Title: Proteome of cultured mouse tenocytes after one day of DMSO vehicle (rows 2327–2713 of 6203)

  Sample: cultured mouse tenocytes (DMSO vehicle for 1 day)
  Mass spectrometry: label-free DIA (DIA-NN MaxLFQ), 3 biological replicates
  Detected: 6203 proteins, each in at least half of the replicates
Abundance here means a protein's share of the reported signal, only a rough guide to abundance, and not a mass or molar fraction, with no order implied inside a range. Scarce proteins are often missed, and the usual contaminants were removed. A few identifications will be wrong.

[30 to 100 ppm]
gene	protein_name
Abcf3	ATP-binding cassette sub-family F member 3
Abhd12	Lysophosphatidylserine lipase ABHD12
Acox1	Peroxisomal acyl-coenzyme A oxidase 1
Acp6	Lysophosphatidic acid phosphatase type 6
Acsl3	Fatty acid CoA ligase Acsl3
Acsl5	Long-chain-fatty-acid--CoA ligase 5
Adh7	All-trans-retinol dehydrogenase [NAD(+)] ADH7
Adissp	Adipose-secreted signaling protein
Agpat3	1-acyl-sn-glycerol-3-phosphate acyltransferase gamma
Akap8	A-kinase anchor protein 8
Akr7a2	Aflatoxin B1 aldehyde reductase member 2
Akt2	RAC-beta serine/threonine-protein kinase
Aldh16a1	Aldehyde dehydrogenase family 16 member A1
Aldh6a1	Methylmalonate-semialdehyde/malonate-semialdehyde dehydrogenase [acylating], mitochondrial
Amacr	Alpha-methylacyl-CoA racemase
Anapc5	Anaphase-promoting complex subunit 5
Ankle2	Ankyrin repeat and LEM domain-containing protein 2
Ano6	Anoctamin-6
Ap3s1	AP-3 complex subunit sigma-1
Apoo	MICOS complex subunit Mic26
Appl1	DCC-interacting protein 13-alpha
Arf1	ADP-ribosylation factor 1
Arfgef2	Brefeldin A-inhibited guanine nucleotide-exchange protein 2
Arhgef17	Rho guanine nucleotide exchange factor 17
Arhgef40	Rho guanine nucleotide exchange factor 40
Arl6ip1	ADP-ribosylation factor-like protein 6-interacting protein 1
Armc1	Armadillo repeat-containing protein 1
Arpc1a	Actin-related protein 2/3 complex subunit 1A
Ascc3	Activating signal cointegrator 1 complex subunit 3
Atm	Serine-protein kinase ATM
Atox1	Copper transport protein ATOX1
Atp11c	Phospholipid-transporting ATPase 11C
Atp6v1d	V-type proton ATPase subunit D
Babam1	BRISC and BRCA1-A complex member 1
Bcap29	B-cell receptor-associated protein 29
Bcl2l13	Bcl-2-like protein 13
Bet1	BET1 homolog
Bles03	UPF0696 protein C11orf68 homolog
Bola2	BolA-like protein 2
Camk2a	Calcium/calmodulin-dependent protein kinase type II subunit alpha
Camkk2	Calcium/calmodulin-dependent protein kinase kinase 2
Cask	Peripheral plasma membrane protein CASK
Cc2d1b	Coiled-coil and C2 domain-containing protein 1B
Ccdc102a	Coiled-coil domain-containing protein 102A
Ccdc93	Coiled-coil domain-containing protein 93
Cd248	Endosialin
Cdh11	Cadherin-11
Cdk11b	Cyclin-dependent kinase 11B
Cdk5	Cyclin-dependent kinase 5
Cdk7	Cyclin-dependent kinase 7
Cers5	Ceramide synthase 5
Cetn2	Centrin-2
Cirbp	Cold-inducible RNA-binding protein
Ckm	Creatine kinase M-type
Clasp2	CLIP-associating protein 2
Cluh	Clustered mitochondria protein homolog
Cmtr1	Cap-specific mRNA (nucleoside-2'-O-)-methyltransferase 1
Cog4	Conserved oligomeric Golgi complex subunit 4
Cog5	Conserved oligomeric Golgi complex subunit 5
Col4a2	Collagen alpha-2(IV) chain
Col7a1	Collagen alpha-1(VII) chain
Commd2	COMM domain-containing protein 2
Cpne2	Copine-2
Cpox	Oxygen-dependent coproporphyrinogen-III oxidase, mitochondrial
Cpped1	Serine/threonine-protein phosphatase CPPED1
Cpq	Carboxypeptidase Q
Cpsf2	Cleavage and polyadenylation specificity factor subunit 2
Creb1	Cyclic AMP-responsive element-binding protein 1
Csnk2a2	Casein kinase II subunit alpha'
Cstf3	Cleavage stimulation factor subunit 3
Ctnnbl1	Beta-catenin-like protein 1
Cux1	Homeobox protein cut-like 1
Dapk3	Death-associated protein kinase 3
Dazap1	DAZ-associated protein 1
Dcaf13	DDB1- and CUL4-associated factor 13
Dctn2	Dynactin subunit 2
Ddx41	Probable ATP-dependent RNA helicase DDX41
Ddx46	Probable ATP-dependent RNA helicase DDX46
Ddx50	ATP-dependent RNA helicase DDX50
Degs1	Sphingolipid delta(4)-desaturase DES1
Dennd3	DENN domain-containing protein 3
Dhcr7	7-dehydrocholesterol reductase
Dhx30	ATP-dependent RNA helicase DHX30
Dicer1	Endoribonuclease Dicer
Dmap1	DNA methyltransferase 1-associated protein 1
Dmd	Dystrophin
Dnaaf10	Dynein axonemal assembly factor 10
Dnaaf5	Dynein axonemal assembly factor 5
Dnajc1	DnaJ homolog subfamily C member 1
Dnajc9	DnaJ homolog subfamily C member 9
Dpf2	Zinc finger protein ubi-d4
Dtymk	Thymidylate kinase
Dynlt1	Dynein light chain Tctex-type 1
Ech1	Delta(3,5)-Delta(2,4)-dienoyl-CoA isomerase, mitochondrial
Efemp1	EGF-containing fibulin-like extracellular matrix protein 1
Ehd4	EH domain-containing protein 4
Eif2ak2	Interferon-induced, double-stranded RNA-activated protein kinase
Eif2b1	Translation initiation factor eIF2B subunit alpha
Eif2b4	Translation initiation factor eIF2B subunit delta
Eif3k	Eukaryotic translation initiation factor 3 subunit K
Eif3m	Eukaryotic translation initiation factor 3 subunit M
Elmo2	Engulfment and cell motility protein 2
Elp2	Elongator complex protein 2
Elp3	Elongator complex protein 3
Emilin1	EMILIN-1
Epb41l1	Band 4.1-like protein 1
Esf1	ESF1 homolog
Ess2	Splicing factor ESS-2 homolog
Exoc1	Exocyst complex component 1
Exoc8	Exocyst complex component 8
Exosc5	Exosome complex component RRP46
Fabp3	Fatty acid-binding protein, heart
Fabp4	Fatty acid-binding protein, adipocyte
Fads1	Acyl-CoA (8-3)-desaturase
Fads2	Acyl-CoA 6-desaturase
Fam114a2	Protein FAM114A2
Fam210a	Protein FAM210A
Fam50a	Protein FAM50A
Fech	Ferrochelatase, mitochondrial
Filip1l	Filamin A-interacting protein 1-like
Fth1	Ferritin heavy chain
Fyco1	FYVE and coiled-coil domain-containing protein 1
Fzd2	Frizzled-2
Galk2	N-acetylgalactosamine kinase
Gapvd1	GTPase-activating protein and VPS9 domain-containing protein 1
Gatad2a	Transcriptional repressor p66 alpha
Gbe1	1,4-alpha-glucan-branching enzyme
Gcc2	GRIP and coiled-coil domain-containing protein 2
Ghitm	Growth hormone-inducible transmembrane protein
Git2	ARF GTPase-activating protein GIT2
Glmn	Glomulin
Gnl1	Guanine nucleotide-binding protein-like 1
Gnpnat1	Glucosamine 6-phosphate N-acetyltransferase
Gosr1	Golgi SNAP receptor complex member 1
Gsdme	Gasdermin-E
Gtf2b	Transcription initiation factor IIB
Gtf2f1	General transcription factor IIF subunit 1
Gtse1	G2 and S phase-expressed protein 1
Guk1	Guanylate kinase
Hars2	Histidine--tRNA ligase, mitochondrial
Hmgn5	High mobility group nucleosome-binding domain-containing protein 5
Hmox1	Heme oxygenase 1
Hsd17b7	3-keto-steroid reductase/17-beta-hydroxysteroid dehydrogenase 7
Htatsf1	17S U2 SnRNP complex component HTATSF1
Htra1	Serine protease HTRA1
Ift25	Intraflagellar transport protein 25 homolog
Igf1r	Insulin-like growth factor 1 receptor
Ikbkb	Inhibitor of nuclear factor kappa-B kinase subunit beta
Ilf2	Interleukin enhancer-binding factor 2
Ilkap	Integrin-linked kinase-associated serine/threonine phosphatase 2C
Isyna1	Inositol-3-phosphate synthase 1
Jup	Junction plakoglobin
Kctd12	BTB/POZ domain-containing protein KCTD12
Kif13a	Kinesin-like protein KIF13A
Kif1c	Kinesin-like protein KIF1C
Klhdc4	Kelch domain-containing protein 4
Kpna1	Importin subunit alpha-5
L3hypdh	Trans-L-3-hydroxyproline dehydratase
Lancl1	Glutathione S-transferase LANCL1
Lemd2	LEM domain-containing protein 2
Lgmn	Legumain
Llph	Protein LLP homolog
Lmod1	Leiomodin-1
Loxl1	Lysyl oxidase homolog 1
Lrrc8c	Volume-regulated anion channel subunit LRRC8C
Lrrfip2	Leucine-rich repeat flightless-interacting protein 2
Lrsam1	E3 ubiquitin-protein ligase LRSAM1
Lsg1	Large subunit GTPase 1 homolog
Lsm6	U6 snRNA-associated Sm-like protein LSm6
Lsm7	U6 snRNA-associated Sm-like protein LSm7
Macroh2a2	Core histone macro-H2A.2
Maea	E3 ubiquitin-protein transferase MAEA
Man1a1	Mannosyl-oligosaccharide 1,2-alpha-mannosidase IA
Map4k4	Mitogen-activated protein kinase kinase kinase kinase 4
Mast4	Microtubule-associated serine/threonine-protein kinase 4
Mbnl2	Muscleblind-like protein 2
Mboat7	Membrane-bound acylglycerophosphatidylinositol O-acyltransferase MBOAT7
Mdc1	Mediator of DNA damage checkpoint protein 1
Mia2	Melanoma inhibitory activity protein 2
Micu2	Calcium uptake protein 2, mitochondrial
Morf4l1	Mortality factor 4-like protein 1
Mov10	Putative helicase MOV-10
Mre11	Double-strand break repair protein MRE11
Mrpl2	Large ribosomal subunit protein uL2m
Mrpl24	Large ribosomal subunit protein uL24m
Mrpl3	Large ribosomal subunit protein uL3m
Mrpl38	Large ribosomal subunit protein mL38
Mrpl41	Large ribosomal subunit protein mL41
Mrps10	Small ribosomal subunit protein uS10m
Mrps23	Small ribosomal subunit protein mS23
Mrps27	Small ribosomal subunit protein mS27
Msh6	DNA mismatch repair protein Msh6
Msto1	Protein misato homolog 1
Mtor	Serine/threonine-protein kinase mTOR
Mtres1	Mitochondrial transcription rescue factor 1
Mtx1	Metaxin-1
Myg1	MYG1 exonuclease
Naa10	N-alpha-acetyltransferase 10
Nadk	NAD kinase
Nagk	N-acetyl-D-glucosamine kinase
Ncaph	Condensin complex subunit 2
Ndufa5	NADH dehydrogenase [ubiquinone] 1 alpha subcomplex subunit 5
Ndufa8	NADH dehydrogenase [ubiquinone] 1 alpha subcomplex subunit 8
Ndufb3	NADH dehydrogenase [ubiquinone] 1 beta subcomplex subunit 3
Nelfb	Negative elongation factor B
Nf1	Neurofibromin
Nfatc4	Nuclear factor of activated T-cells, cytoplasmic 4
Nfs1	Cysteine desulfurase
Nhlrc2	NHL repeat-containing protein 2
Nmt2	Glycylpeptide N-tetradecanoyltransferase 2
Noc2l	Nucleolar complex protein 2 homolog
Npc1	NPC intracellular cholesterol transporter 1
Nrbp1	Nuclear receptor-binding protein
Nudcd1	NudC domain-containing protein 1
Numb	Protein numb homolog
Nxt1	NTF2-related export protein 1
Odr4	Protein odr-4 homolog
Osbpl3	Oxysterol-binding protein-related protein 3
Osbpl9	Oxysterol-binding protein-related protein 9
Osmr	Oncostatin-M-specific receptor subunit beta
Otud4	OTU domain-containing protein 4
Oxa1l	Mitochondrial inner membrane protein OXA1L
Pak1	Serine/threonine-protein kinase PAK 1
Pbk	Lymphokine-activated killer T-cell-originated protein kinase
Pc	Pyruvate carboxylase, mitochondrial
Pcyox1l	Prenylcysteine oxidase 1-like
Pelo	Protein pelota homolog
Pgpep1	Pyroglutamyl-peptidase 1
Phax	Phosphorylated adapter RNA export protein
Phf6	PHD finger protein 6
Pigs	GPI-anchor transamidase component PIGS
Pik3c2a	Phosphatidylinositol 4-phosphate 3-kinase C2 domain-containing subunit alpha
Pip4k2a	Phosphatidylinositol 5-phosphate 4-kinase type-2 alpha
Pip4k2c	Phosphatidylinositol 5-phosphate 4-kinase type-2 gamma
Pitpnc1	Cytoplasmic phosphatidylinositol transfer protein 1
Plbd2	Putative phospholipase B-like 2
Plin4	Perilipin-4
Plxna1	Plexin-A1
Pnpt1	Polyribonucleotide nucleotidyltransferase 1, mitochondrial
Poldip2	Polymerase delta-interacting protein 2
Poldip3	Polymerase delta-interacting protein 3
Polr2c	DNA-directed RNA polymerase II subunit RPB3
Polr3d	DNA-directed RNA polymerase III subunit RPC4
Pon2	Serum paraoxonase/arylesterase 2
Ppfia2	Liprin-alpha-2
Ppic	Peptidyl-prolyl cis-trans isomerase C
Ppp1r12c	Protein phosphatase 1 regulatory subunit 12C
Ppp4r1	Serine/threonine-protein phosphatase 4 regulatory subunit 1
Ppp4r2	Serine/threonine-protein phosphatase 4 regulatory subunit 2
Ppp6r3	Serine/threonine-protein phosphatase 6 regulatory subunit 3
Prc1	Protein regulator of cytokinesis 1
Prkce	Protein kinase C epsilon type
Prrc1	Protein PRRC1
Prrx1	Paired mesoderm homeobox protein 1
Psmb8	Proteasome subunit beta type-8
Psme4	Proteasome activator complex subunit 4
Ptcd3	Small ribosomal subunit protein mS39
Pten	Phosphatidylinositol 3,4,5-trisphosphate 3-phosphatase and dual-specificity protein phosphatase PTEN
Pus7	Pseudouridylate synthase 7 homolog
Pwp1	Periodic tryptophan protein 1 homolog
Pygl	Glycogen phosphorylase, liver form
Rab12	Ras-related protein Rab-12
Rab4a	Ras-related protein Rab-4A
Rabggtb	Geranylgeranyl transferase type-2 subunit beta
Rae1	mRNA export factor
Rap2a	Ras-related protein Rap-2a
Rbbp9	Serine hydrolase RBBP9
Rbm10	RNA-binding protein 10
Rbm12	RNA-binding protein 12
Rbm28	RNA-binding protein 28
Rbms1	RNA-binding motif, single-stranded-interacting protein 1
Rfc2	Replication factor C subunit 2
Rfc3	Replication factor C subunit 3
Rhob	Rho-related GTP-binding protein RhoB
Rhot1	Mitochondrial Rho GTPase 1
Rigi	Antiviral innate immune response receptor RIG-I
Rilpl1	RILP-like protein 1
Riok1	Serine/threonine-protein kinase RIO1
Rlig1	RNA ligase 1
Rpf2	Ribosome production factor 2 homolog
Rrp15	RRP15-like protein
Rufy1	RUN and FYVE domain-containing protein 1
Rwdd1	RWD domain-containing protein 1
Safb	Scaffold attachment factor B1
Samd4a	Protein Smaug homolog 1
Sap30bp	SAP30-binding protein
Scaf8	SR-related and CTD-associated factor 8
Scamp4	Secretory carrier-associated membrane protein 4
Scrib	Protein scribble homolog
Sdc1	Syndecan-1
Sec24a	Protein transport protein Sec24A
Senp3	Sentrin-specific protease 3
Septin4	Septin-4
Serf2	Small EDRK-rich factor 2
Serpinb1a	Leukocyte elastase inhibitor A
Serpine2	Glia-derived nexin
Sh3bp4	SH3 domain-binding protein 4
Shc1	SHC-transforming protein 1
Sidt2	SID1 transmembrane family member 2
Sipa1l1	Signal-induced proliferation-associated 1-like protein 1
Sirpa	Tyrosine-protein phosphatase non-receptor type substrate 1
Skp1	S-phase kinase-associated protein 1
Slc25a22	Mitochondrial glutamate carrier 1
Slc33a1	Acetyl-coenzyme A transporter 1
Slc38a10	Solute carrier family 38 member 10
Slc6a6	Sodium- and chloride-dependent taurine transporter
Slc7a5	Large neutral amino acids transporter small subunit 1
Slit3	Slit homolog 3 protein
Slmap	Sarcolemmal membrane-associated protein
Smad4	Mothers against decapentaplegic homolog 4
Smap1	Stromal membrane-associated protein 1
Smarcb1	SWI/SNF-related matrix-associated actin-dependent regulator of chromatin subfamily B member 1
Smarcd2	SWI/SNF-related matrix-associated actin-dependent regulator of chromatin subfamily D member 2
Smarce1	SWI/SNF-related matrix-associated actin-dependent regulator of chromatin subfamily E member 1
Snap29	Synaptosomal-associated protein 29
Snrpe	Small nuclear ribonucleoprotein E
Sod2	Superoxide dismutase [Mn], mitochondrial
Sod3	Extracellular superoxide dismutase [Cu-Zn]
Spag7	Sperm-associated antigen 7
Spats2	Spermatogenesis-associated serine-rich protein 2
Specc1l	Cytospin-A
Spg21	Maspardin
Spryd4	SPRY domain-containing protein 4
Srp9	Signal recognition particle 9 kDa protein
Srpk1	SRSF protein kinase 1
Srsf9	Serine/arginine-rich splicing factor 9
Stam2	Signal transducing adapter molecule 2
Stat5b	Signal transducer and activator of transcription 5B
Stim1	Stromal interaction molecule 1
Sting1	Stimulator of interferon genes protein
Stk25	Serine/threonine-protein kinase 25
Stk3	Serine/threonine-protein kinase 3
Stxbp3	Syntaxin-binding protein 3
Sumf1	Formylglycine-generating enzyme
Sympk	Symplekin
Tango6	Transport and Golgi organization protein 6 homolog
Tbc1d9b	TBC1 domain family member 9B
Tbl3	Transducin beta-like protein 3
Thoc1	THO complex subunit 1
Thyn1	Thymocyte nuclear protein 1
Tmbim6	Bax inhibitor 1
Tmem230	Transmembrane protein 230
Tmx4	Thioredoxin-related transmembrane protein 4
Tnpo2	Transportin-2
Tom1l2	TOM1-like protein 2
Tpp1	Tripeptidyl-peptidase 1
Tra2a	Transformer-2 protein homolog alpha
Tradd	Tumor necrosis factor receptor type 1-associated DEATH domain protein
Trappc11	Trafficking protein particle complex subunit 11
Trappc4	Trafficking protein particle complex subunit 4
Trappc5	Trafficking protein particle complex subunit 5
Trim47	E3 ubiquitin-protein ligase TRIM47
Trio	Triple functional domain protein
Triobp	TRIO and F-actin-binding protein
Ttc39b	Tetratricopeptide repeat protein 39B
Ttc4	Tetratricopeptide repeat protein 4
Txndc12	Thioredoxin domain-containing protein 12
Uaca	Uveal autoantigen with coiled-coil domains and ankyrin repeats
Ube2e2	Ubiquitin-conjugating enzyme E2 E2
Ube2i	SUMO-conjugating enzyme UBC9
Ube2o	(E3-independent) E2 ubiquitin-conjugating enzyme UBE2O
Ublcp1	Ubiquitin-like domain-containing CTD phosphatase 1
Uckl1	Uridine-cytidine kinase-like 1
Unc45a	Protein unc-45 homolog A
Usp19	Ubiquitin carboxyl-terminal hydrolase 19
Usp24	Ubiquitin carboxyl-terminal hydrolase 24
Utp11	Probable U3 small nucleolar RNA-associated protein 11
Vmp1	Vacuole membrane protein 1
Vps11	Vacuolar protein sorting-associated protein 11 homolog
Vps26c	Vacuolar protein sorting-associated protein 26C
Vps35l	VPS35 endosomal protein-sorting factor-like
Vta1	Vacuolar protein sorting-associated protein VTA1 homolog
Vti1b	Vesicle transport through interaction with t-SNAREs homolog 1B
Washc5	WASH complex subunit 5
Wdr11	WD repeat-containing protein 11
Wdr18	WD repeat-containing protein 18
Wdr44	WD repeat-containing protein 44
Wdr5	WD repeat-containing protein 5
Wdr82	WD repeat-containing protein 82
Wipf1	WAS/WASL-interacting protein family member 1
Xirp2	Xin actin-binding repeat-containing protein 2
Xxylt1	Xyloside xylosyltransferase 1
Yipf3	Protein YIPF3
Ythdf1	YTH domain-containing family protein 1
Zc3h18	Zinc finger CCCH domain-containing protein 18
Zfand6	AN1-type zinc finger protein 6
Zfpl1	Zinc finger protein-like 1